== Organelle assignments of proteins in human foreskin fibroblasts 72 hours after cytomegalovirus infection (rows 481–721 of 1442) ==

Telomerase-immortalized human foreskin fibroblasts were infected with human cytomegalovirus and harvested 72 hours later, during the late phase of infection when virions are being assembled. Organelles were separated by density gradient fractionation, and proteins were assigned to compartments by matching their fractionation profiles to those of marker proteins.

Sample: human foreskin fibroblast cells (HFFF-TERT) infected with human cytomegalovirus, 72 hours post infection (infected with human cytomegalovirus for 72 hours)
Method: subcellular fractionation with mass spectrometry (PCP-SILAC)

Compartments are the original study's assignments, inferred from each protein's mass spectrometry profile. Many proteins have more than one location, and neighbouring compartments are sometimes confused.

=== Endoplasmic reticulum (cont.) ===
FKBP7; FKBP9; FN1: UniProt gives secreted and extracellular space; FNDC3A: UniProt gives Golgi; FTH1: UniProt gives cytoplasm and lysosome; FTL: UniProt gives cytoplasmic vesicle and autophagosome; GALNT7: UniProt gives Golgi; GANAB; GGCX; GOSR2; GPAA1; GPC1: UniProt gives cell membrane and endosome; GPR89B: UniProt gives Golgi; GPX7: UniProt gives secreted; GULP1: UniProt gives cytoplasm; H6PD; HACD2; HACD3; HLA-C; HLA-E: UniProt gives cell membrane and Golgi; HM13.
HSD17B11; HSD17B12; HSP90B1; HSPA13; HSPA5; HSPA6; HSPG2: UniProt gives secreted and extracellular space; HYOU1; IGFBP4: UniProt gives secreted; ILVBL; ITFG1: UniProt gives secreted and membrane; ITPR3; KDELR1; KDSR; LAMB1: UniProt gives secreted and extracellular space; LAMC1: UniProt gives secreted and extracellular space; LAMP1: UniProt gives lysosome and endosome membrane; LCLAT1; LEMD2: UniProt gives nucleus and cytoplasm; LMAN1; LMAN2.
LMF2; LMNA: UniProt gives nucleus and nucleoplasm; LNPK; LPCAT1; LRP1: UniProt gives cell membrane and membrane; LRPAP1; LRRC8A: UniProt gives cell membrane and lysosome; LRRC8C; LSS; MAGT1; MAN1B1; MANF; MBOAT7; MDH1: UniProt gives cytoplasm and cytosol; MESD; MFSD10: UniProt gives nucleus and cell membrane; MGRN1: UniProt gives early endosome and cytoplasm; MGST2; MIA3; MICA: UniProt gives cell membrane and cytoplasm; MINPP1.
MLEC; MOGS; MTDH; MXRA8: UniProt gives cell membrane and cell junction; MYDGF; MYL1; NCEH1; NCLN; NCSTN; NENF; NPC1: UniProt gives late endosome membrane and lysosome; NSDHL; NUCB2; OAS2: UniProt gives cytoplasm and perinuclear region; ODR4; ORMDL1; OSTC; P3H1; P3H2; P3H3; P3H4.
P4HA1; P4HA2; P4HB; PBXIP1: UniProt gives cytoplasm and cytoskeleton; PDIA3; PDIA4; PDIA5; PDIA6; PGRMC1; PGRMC2; PI4K2A: UniProt gives Golgi and membrane raft; PIEZO1; PIGS; PIGT; PIGU; PIP4P1: UniProt gives late endosome membrane and lysosome; PITPNB; PKD2; PLAU: UniProt gives secreted; PLOD1; PLOD2.
PLOD3; POFUT1; POFUT2; POGLUT1; POGLUT2; POGLUT3; PON2; POR; PPIB; PRDX4; PREB; PRKCSH; PRXL2A: UniProt gives cytoplasm and secreted; PTTG1IP; PTX3: UniProt gives secreted; PXDN; RAB21; RAB2A; RAB32: UniProt gives mitochondrion and cytoplasmic vesicle; RAB43: UniProt gives cytoplasmic vesicle and phagosome; RCN1.
RCN2; RDH11; RER1: UniProt gives Golgi; RETSAT; RNF170; RPN1; RPN2; RTN1; RUSF1; S100A16: UniProt gives nucleus and nucleolus; SACM1L; SCAMP1: UniProt gives Golgi and recycling endosome membrane; SCARB2: UniProt gives lysosome; SDF2: UniProt gives secreted; SDF2L1; SDF4: UniProt gives Golgi and cytoplasm; SEC11A; SEC61A2; SEC61B; SEC62; SEC63.
SEL1L; SERPINH1; SFRP1: UniProt gives secreted; SGPL1; SIGMAR1; SLC15A4: UniProt gives lysosome and endosome membrane; SLC17A5: UniProt gives basolateral cell membrane and cytoplasmic vesicle; SLC27A1: UniProt gives cell membrane and endomembrane system; SLC27A4; SLC38A10; SLC39A14: UniProt gives cell membrane and apical cell membrane; SOAT1; SOD1: UniProt gives cytoplasm and nucleus; SPARC: UniProt gives secreted and extracellular space; SPCS1; SPCS2; SPCS3; SPTLC1; SPTLC2; SRPRB; SSR3.
SSR4; STIM1; STS; STT3A; STT3B; SUMF2; SYVN1; TAP1; TAP2; TAPBP; TCIRG1; THBS1; TICAM2; TIMP1: UniProt gives secreted; TIMP2: UniProt gives secreted; TMED1; TMED10; TMED2; TMED3; TMED4; TMED5.
TMED9; TMEM109; TMEM205; TMEM245; TMEM33; TMEM38B; TMEM41A; TMEM43; TMEM97; TMTC3; TMUB1; TMX1; TMX2; TMX3; TMX4; TNFRSF10B; TOR1A; TOR1AIP2; TOR1B; TPD52L2; TRAM1.
TRAM2; TRPV2: UniProt gives cell membrane and cytoplasm; TUSC3; TXNDC12; TXNDC5; UFSP2; UGGT1; UGGT2; ULBP2; USE1; VKORC1L1; WFS1; WLS.

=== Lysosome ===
ACP2; ARSA; ASAH1; BANF1: UniProt gives nucleus and chromosome; CLN5; COL5A1: UniProt gives secreted and extracellular space; CPQ; CTSA; CTSB; CTSD; CTSZ; DNASE2; DPP7; GAA; GALNS; GBA1; GGH; GLA.